# Pseudomonas putida PP_5210 (Alcohol dehydrogenase, zinc-containing)

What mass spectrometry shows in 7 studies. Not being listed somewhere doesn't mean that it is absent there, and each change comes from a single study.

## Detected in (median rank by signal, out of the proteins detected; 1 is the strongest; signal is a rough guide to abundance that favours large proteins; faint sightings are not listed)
cultured cells  #1500 of 2100 (7 studies, 960 to 2000)

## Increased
Pseudomonas putida KT2440 engineered strain 2595 | 24 h vs 8 h in deepwell plates | 1.7-fold (n=3)
Pseudomonas putida KT2440 engineered strain 2595 | 48 h vs 8 h in deepwell plates | 1.8-fold (n=3)
Pseudomonas putida KT2440 engineered strain 2595 | 24 h vs 8 h in tubes | 1.5-fold (n=3)
Pseudomonas putida KT2440 engineered strain 2595 | 48 h vs 8 h in tubes | 1.9-fold (n=3)

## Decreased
engineered Pseudomonas putida KT2440 strain grown in M9 minimal medium | L-malate added to D-alanine vs D-alanine alone | 3.2-fold (n=3)
engineered Pseudomonas putida KT2440 strain grown in M9 minimal medium | p-coumarate added to D-alanine and L-malate vs D-alanine and L-malate alone | 2.9-fold (n=3)
Pseudomonas putida KT2440 carrying an empty vector | 1 g/L isoprenol vs no isoprenol | 3.9-fold (n=4)